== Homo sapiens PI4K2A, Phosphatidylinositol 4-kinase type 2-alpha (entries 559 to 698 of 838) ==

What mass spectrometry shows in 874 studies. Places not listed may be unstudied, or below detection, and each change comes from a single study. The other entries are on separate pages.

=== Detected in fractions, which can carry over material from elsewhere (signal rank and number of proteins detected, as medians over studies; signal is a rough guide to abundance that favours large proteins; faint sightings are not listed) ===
HCT116 cells, membranes: no. 890 of 3800 (1 study)
HEK293F cells, microsomes: no. 890 of 3500 (1 study)
HEK293 cells, mitochondria: no. 1300 of 6900 (3 studies, 1200 to 1800)
U2OS cells, mitochondrial membranes: no. 980 of 3600 (1 study)
Jurkat cells, extracellular vesicles: no. 1000 of 3600 (1 study)
neuroblastoma xenograft, plasma membrane: no. 1100 of 4300 (1 study)
HEK293T cells, microsomes: no. 1400 of 6400 (1 study)
brain white matter, myelin: no. 1200 of 4600 (1 study)
angular gyrus, sarkosyl-insoluble fraction: no. 1800 of 7500 (1 study)

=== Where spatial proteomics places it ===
endoplasmic reticulum (UniProt gives Golgi and membrane raft): MRC-5 cells, fibroblasts, A549 cells
Golgi apparatus, including endosome and lysosome: HCC827 cells, MCF7 cells, NCI-H322 cells, U251 cells

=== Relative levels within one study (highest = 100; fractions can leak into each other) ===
pleura cancer cell lines 100, upper aerodigestive tract cancer cell lines 98, central nervous system cancer cell lines 85, skin cancer cell lines 69, down to haematopoietic and lymphoid cancer cell lines 30
hCMEC/D3 cells plasma membrane 100, hCMEC/D3 cells crude membranes 66, HBMEC/ciB cells plasma membrane 49, HBMEC/ciB cells crude membranes 33
BT-549 cells 100, HCC1937 cells 61, HCC1569 cells 59, MCF7 cells 58, down to SK-BR-3 cells 41
MDA-MB-231 cells 100, BT-549 cells 92, HCC1937 cells 67, SUM185PE cells 65, down to MDA-MB-453 cells 45
Kupffer cells 100, hepatic stellate cells 87, hepatocytes 23, liver sinusoidal endothelial cells 19
foreskin fibroblasts 100, induced pluripotent stem cells 38, embryoid bodies 37
RKO cells 100, induced pluripotent stem cells 42, HT-29 cells 36
SK-MEL-1 cells 100, A375 cells 47, SH-4 cells 45, SK-MEL-3 cells 45, down to RPMI-7951 cells 28
COR-L24 cells 100, TT cells 83, SU.86.86 cells 59, KYSE-270 cells 38
Caco-2 cells membranes 100, PNT2 cells membranes 79
fractions of trophectoderm stem cells: nanovesicles 100, whole 53, extracellular vesicles 47
CAL-33 cells 100, SK-N-AS cells 91, Jurkat cells 81, HEK293T cells 49
RPE1 cells 100, U2OS cells 73, HCT116 cells 56, HEK293T cells 48
SNU-387 cells 100, PH5CH hepatocytes 78, SNU-182 cells 67, PLC/PRF/5 cells 61, down to Hep3B cells 25
SK-MEL-2 cells 100, A431 cells 81, NCI-H1975 cells 73, BLM cells 63, down to K562 cells 38
PANC-1 cells 100, Panc 10.05 cells 69, HPAC cells 52, SW1990 cells 49, down to AsPC-1 cells 6
SNU-387 cells 100, PH5CH-LTm cells 79, PH5CH cells 77, PH5CM-LTb1 cells 77, down to Hep3B cells 25
astrocytes 100, GIN28 cells 41, GIN8 cells 39, GIN31 cells 36
CaOV3 cells 100, OVSAHO cells 83, ES-2 cells 64, IGROV1 cells 46, down to SK-OV-3 cells 27
bone marrow reticulocytes 100, reticulocytes 8
fractions of HEK293T cells: REEP5-positive ER membrane vesicles 100, microsomes 59, whole 21
fractions of HEK293T cells: microsomes 100, SEC61b-positive ER membrane vesicles 68, whole 34

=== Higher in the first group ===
NS1 G184R vs NS1 G184 virus (S103/I106 background) — human A549 cells — 2-fold (n=6)
NS1 G184R vs NS1 G184 virus (F103/M106 background) — human A549 cells — 2.3-fold (n=6)
RTCB knockout vs non-targeting control, both pre-treated with interferon alpha — human A549 lung adenocarcinoma cells pre-treated with interferon alpha — 1.6-fold (n=4)
bleomycin (60 ug/mL, 72 h) vs DMSO control — human A549 lung adenocarcinoma cells — 1.8-fold (n=5)
4 Gy ionizing radiation vs unirradiated, both PRDX6 knockdown — human A549 lung carcinoma cells — 1.6-fold (n=3)
bone marrow (immature) reticulocytes vs circulating reticulocytes — human bone marrow reticulocytes vs human circulating reticulocytes isolated from peripheral blood — 11-fold (n=4)
hESC-macrophage engraftment vs no macrophages, day 3 — engineered cardiac microtissues from human embryonic stem cell-derived cardiomyocytes and fibroblasts — 1.7-fold (n=7)
hESC-macrophage engraftment vs no macrophages, day 14 — engineered cardiac microtissues from human embryonic stem cell-derived cardiomyocytes and fibroblasts — 1.8-fold (n=9)
colon tumour vs non-tumour mucosa — extracellular vesicles isolated from the interstitium of human colon tissue — 1.4-fold (n=10)
1% O2 vs 20% O2 for 7 days — primary human coronary artery endothelial cells cultured for 7 days — 3.5-fold (n=5)
Torin plus ATR inhibitor vs Torin alone — cultured human cells (FamC set) — 1.6-fold (n=4)
Torin plus ATR inhibitor vs Torin alone — cultured human cells (FamB set) — 1.6-fold (n=4)
conversion into adipocyte-like cells vs non-converted fibroblasts — normal human dermal fibroblasts cultured in vitro — 1.8-fold (n=6)
60 days of differentiation vs undifferentiated stem cells — human neocortex-derived neuroepithelial stem cell cultures — 1.9-fold (n=3)
90 days of differentiation vs undifferentiated stem cells — human neocortex-derived neuroepithelial stem cell cultures — 2.2-fold (n=3)
120 days of differentiation vs undifferentiated stem cells — human neocortex-derived neuroepithelial stem cell cultures — 1.8-fold (n=2)
orthochromatic stage vs polychromatophilic stage — FACS-sorted erythroid cells from in vitro differentiation of human CD34+ hematopoietic stem and progenitor cells — 2.1-fold (n=4)
5 µM DDI199 (48 h) vs untreated — patient-derived GNS166 glioma stem cells — 2.7-fold (n=3)
5 µM FRB44 vs untreated — patient-derived GNS166 glioma stem cells cultured as adherent neural stem cell cultures — 1.5-fold (n=4)
5 µM FRB56 vs untreated — patient-derived GNS166 glioma stem cells cultured as adherent neural stem cell cultures — 1.8-fold (n=4)
YRDC knockdown vs control knockdown, both in high threonine medium — human GSC456 glioblastoma stem cells — 1.3-fold (n=4)
chloroquine vs untreated — human Hap1 cells — 1.5-fold (n=2)
chloroquine vs untreated, both DDI2 knockout — human Hap1 cells — 1.5-fold (n=2)
auxin-induced UPF1 depletion (12 h) vs DMSO — human HCT116 cells with auxin-inducible degron-tagged UPF1 — 1.5-fold (n=3)
auxin-induced UPF1 depletion (15 h) vs DMSO — human HCT116 cells with auxin-inducible degron-tagged UPF1 — 1.7-fold (n=5)
auxin-induced UPF1 depletion (18 h) vs DMSO — human HCT116 cells with auxin-inducible degron-tagged UPF1 — 2-fold (n=5)
auxin-induced UPF1 depletion (24 h) vs DMSO — human HCT116 cells with auxin-inducible degron-tagged UPF1 — 2.1-fold (n=4)
CSC-enriched spheroids in serum-free 3D culture vs adherent parental cells in serum-containing medium — human HCT116 colorectal cancer cells — 3.3-fold (n=3)
hypoxia (1% O2, 1 week) vs normoxia (21% O2) — human HEK293 wild-type cells — 1.7-fold (n=3)
chronic heat stress 39 °C for 1 day vs 37 °C, wild type — human HEK293T cells — 1.5-fold (n=3)
chronic heat stress 39 °C for 4 days vs 37 °C, wild type — human HEK293T cells — 1.6-fold (n=3)
chronic heat stress 39 °C for 4 days vs 37 °C, Hsp90α knockout — human HEK293T cells — 1.7-fold (n=3)
chronic heat stress 39 °C for 4 days vs 37 °C, Hsp90β knockout — human HEK293T cells — 1.5-fold (n=3)
TSPAN3 overexpression vs CD63 overexpression — extracellular vesicles from human HEK-293T cells — 1.6-fold (n=3)
MG132 vs DMSO in complete medium — human HEK293T cells — 2.6-fold (n=4)
MG132 vs DMSO in cysteine-free medium — human HEK293T cells — 4-fold (n=4)
14 days on 2D polystyrene vs day 0 — CD34-positive hematopoietic stem cells from mobilized peripheral blood of healthy donors, expanded in vitro — 2.2-fold (n=4)
14 days on 3D PDMS scaffolds vs day 0 — CD34-positive hematopoietic stem cells from mobilized peripheral blood of healthy donors, expanded in vitro — 2.4-fold (n=4)
serum-free substitute vs fetal bovine serum at seeding, 1 week culture — 3D spheroids of primary human hepatocytes — 1.7-fold (n=4)
HCMV infection (72 h) vs mock, in wild-type cells — human HFF-1 foreskin fibroblasts — 1.8-fold (n=4)
Torin2 (24 h) vs DMSO — human HMC3 microglial cells — 1.5-fold (n=3)
PHD2 and GSTP1 double knockout vs control — human HT29 colorectal cancer cells — 1.6-fold (n=3)
ionizing radiation-induced senescence vs proliferating cells — human hTERT RPE-1 retinal pigment epithelial cells — 1.8-fold (n=4)
day 7 vs day 0 of differentiation — human imBMEP-A immortalized bone marrow erythroid progenitor cells — 16-fold (n=8)
serum starvation (0.01% FBS, 1 day) vs complete medium — proliferative early-passage human IMR90 lung fibroblasts — 1.6-fold (n=3)
Ngn2-induced neurons (18 days) vs hiPSCs — human hiPSC-derived Ngn2-induced neurons vs human hiPSCs — 8.5-fold (n=2)
ATG12 knockout vs wild type — day-12 induced neurons derived from human H9 embryonic stem cells — 1.4-fold (n=3)
9 days of differentiation vs undifferentiated iPSCs — human iPSC-derived NGN2-induced glial-free excitatory neurons (igNeurons) differentiated from iPSCs — 2-fold (n=3)
day 40 neurons vs undifferentiated iPSCs — human iPSC-derived NGN2-induced glial-free excitatory neurons (igNeurons) differentiated from iPSCs — 2.7-fold (n=3)
JC polyomavirus infection (day 28) vs mock infection — small extracellular vesicles from the supernatant of human iPSC-derived astrocytes — 2.8-fold (n=4)
day 17 of differentiation vs day 0 — human induced pluripotent stem cells differentiated into keratinocytes in culture — 1.7-fold (n=5)
day 7 of differentiation vs day 0 iPSCs — human Ff-I01 iPSCs differentiated into hepatocyte-like cells in 2D culture — 1.3-fold (n=3)
day 9 of differentiation vs day 0 iPSCs — human Ff-I01 iPSCs differentiated into hepatocyte-like cells in 2D culture — 1.3-fold (n=3)
day 11 of differentiation vs day 0 iPSCs — human Ff-I01 iPSCs differentiated into hepatocyte-like cells in 2D culture — 1.4-fold (n=3)
day 13 of differentiation vs day 0 iPSCs — human Ff-I01 iPSCs differentiated into hepatocyte-like cells in 2D culture — 2.2-fold (n=3); this study has 2 more such comparisons
PMA vs untreated, in SNORD127-inactivated cells — human K562 cells with SNORD127 gene inactivated — 2.9-fold (n=3)
PMA vs untreated, in SNORD98-inactivated cells — human K562 cells with SNORD98 gene inactivated — 2.3-fold (n=4)
PMA vs untreated, in SNORD91A-inactivated cells — human K562 cells with SNORD91A gene inactivated — 2.6-fold (n=4)
MYLIP knockdown vs non-targeting control — lysosomes isolated by Lyso-IP from human K562 CRISPRi cells (total lysosomal extract) — 1.4-fold (n=3)
hypoxia (1% O2, 48 h) then 5-day normoxic recovery vs normoxia at day 25 — iPSC-derived kidney organoids at day 25 of differentiation — quantified only in d25 post-hypoxia (n=4)
hepatocellular carcinoma tumor vs adjacent non-tumor tissue — liver tissue from patients with hepatocellular carcinoma — 1.7-fold (n=124)
hepatocellular carcinoma tumor vs matched adjacent non-tumor tissue — liver tissue of hepatocellular carcinoma patients — 2.8-fold (n=8)
lymphocyte-rich hepatocellular carcinoma vs adjacent normal tissue — formalin-fixed paraffin-embedded liver tissue from patients with hepatocellular carcinoma — 1.5-fold (n=13)
hepatocellular carcinoma tumor vs adjacent non-tumorous liver — immune cell-depleted cell pellets (tumor, hepatocyte and stromal cells) from liver tissue of patients with hepatocellular carcinoma — 1.5-fold (n=29)
10 nM R1881 vs ethanol vehicle — human LNCaP cells grown in charcoal-stripped serum medium — 1.7-fold (n=3)
day 15 of differentiation vs day 0, wild type — human LUHMES cells differentiated towards neurons in culture — 2.3-fold (n=3)
CL1-5 cell line vs CL1-0 cell line — membrane proteins from human lung adenocarcinoma cell lines — 1.9-fold (n=3)
M1 macrophages vs monocytes — monocyte-derived myeloid cells from healthy human blood donors vs monocytes from healthy human blood donors — 34-fold (n=3)
M2 macrophages vs monocytes — monocyte-derived myeloid cells from healthy human blood donors vs monocytes from healthy human blood donors — 34-fold (n=3)
TGF-β1 (10 days) vs untreated — human MCF10A cells — 2-fold (n=2)
FGF2 (24 h) vs control — human MCF-7 breast cancer cells — 1.8-fold (n=3)
FGF4 (24 h) vs control — human MCF-7 breast cancer cells — 1.8-fold (n=3)
long-term estrogen-deprived (LTED) cells in their own estrogen-free medium vs parental cells in normal medium — human MCF7 breast cancer cells — 1.5-fold (n=3)
long-term estrogen deprivation vs parental regular medium — human MCF7 breast cancer cells — 1.5-fold (n=3)
palbociclib (7 days) vs DMSO, in serum-containing medium — human MDA-MB-231 breast cancer cells — 1.8-fold (n=2)
palbociclib (7 days) vs DMSO, serum-free medium for the last 24 h — human MDA-MB-231 breast cancer cells — 1.5-fold (n=3)
IGF1 supplementation vs none, day 3 of differentiation — primary human myotubes differentiated in culture from skeletal muscle myoblasts in serum-free medium — 1.9-fold (n=4)
IGF1 supplementation vs none, day 5 of differentiation — primary human myotubes differentiated in culture from skeletal muscle myoblasts in serum-free medium — 1.6-fold (n=4)
day 10 vs day 1 of differentiation, without IGF1 — primary human myotubes differentiated in culture from skeletal muscle myoblasts in serum-free medium — 3.5-fold (n=4)
day 10 vs day 1 of differentiation, with IGF1 — primary human myotubes differentiated in culture from skeletal muscle myoblasts in serum-free medium — 3.5-fold (n=4)
ALKAL2 with lorlatinib vs ALKAL2 alone, 24 h — human NB1 neuroblastoma cells — 1.3-fold (n=2)
doxycycline-induced CDS2 knockout vs DMSO vehicle — human OMM2.5 uveal melanoma cells expressing Cas9 with a doxycycline-inducible CDS2 sgRNA — 1.5-fold (n=3)
3 nM carfilzomib (16 h) vs DMSO — human OPM2 multiple myeloma cells — 1.3-fold (n=3)
500 nM brequinar (7 days) vs DMSO — human PaTu-8902 pancreatic cancer cells — 1.4-fold (n=3)
blood frozen at -80 °C for 21 days vs fresh, extruded vesicles — erythrocyte membrane vesicles extruded from ghosts of human donor erythrocytes — quantified only in EMVs, frozen (n=3)
palbociclib alone (enlarged) vs palbociclib plus Torin1 for 6 days — human RPE1 cells arrested in G1 with palbociclib — 1.5-fold (n=3)
10 µM TBBPA vs DMSO (8 days) — in vitro differentiated human SGBS adipocytes — 1.7-fold (n=4)
differentiation for 10 days vs undifferentiated, wild type — human SH-SY5Y neuroblastoma cells — 2.3-fold (n=3)
2 days after wounding vs 1 day after wounding — full-thickness skin biopsies from leg wounds of healthy older adults — 1.9-fold (n=14)
7 days after wounding vs 1 day after wounding — full-thickness skin biopsies from leg wounds of healthy older adults — 1.5-fold (n=14)
500 nM decitabine vs untreated — human SKOV3-IP1 ovarian cancer cells — 2.4-fold (n=3)
MZ1-resistant vs parental — human SUM159 breast cancer cells — 1.9-fold (n=4)
PMA-differentiated M0 macrophages vs undifferentiated THP-1 monocytes — PMA-differentiated human THP-1 macrophages vs human THP-1 cells — 7.8-fold (n=3)
prostratin vs untreated — human U1 promonocytic cells latently infected with HIV-1 — 1.4-fold (n=3)
temozolomide for 6 days vs untreated — human U251 glioblastoma cells under continuous temozolomide treatment — 2-fold (n=5)
temozolomide for 10 days vs untreated — human U251 glioblastoma cells under continuous temozolomide treatment — 1.7-fold (n=5)
Nutlin-3a (24 h) vs DMSO, in parental cells — human U2OS osteosarcoma cells — 1.7-fold (n=10)
DON plus prostratin vs untreated — human U937 promonocytic cells — 1.4-fold (n=3)
TBXT-inhibiting DARPin D4 vs control DARPin E3_5, both with non-targeting sgRNA — human UM-Chor1 chordoma cells expressing Cas9 — 1.6-fold (n=3)
TBXT-inhibiting DARPin D4 vs control DARPin E3_5, both with IGFBP3 knockout — human UM-Chor1 chordoma cells expressing Cas9 — 1.7-fold (n=3)

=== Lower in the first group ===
22Rv1 prostate cancer cells vs benign RWPE-1 cells, both in MEM — human 22Rv1 prostate cancer cells vs human RWPE-1 benign prostate epithelial cells — 5.8-fold (n=3)
thalidomide-degrader-resistant vs parental — human A1847 ovarian cancer cells — 2.1-fold (n=4)
PR8 virus with NS1 F103/M106 infection vs mock — human A549 cells — 1.5-fold (n=6)
EBV infection (4 days) vs uninfected — primary B cells isolated from human peripheral blood and cultured — 1.7-fold (n=3)
EBV infection (7 days) vs uninfected — primary B cells isolated from human peripheral blood and cultured — 1.8-fold (n=3)
EBV infection (14 days) vs uninfected — primary B cells isolated from human peripheral blood and cultured — 1.8-fold (n=3)
rosiglitazone vs solvent control — adipocytes differentiated in culture from stromal vascular fraction cells of human subcutaneous adipose tissue — 1.6-fold (n=7)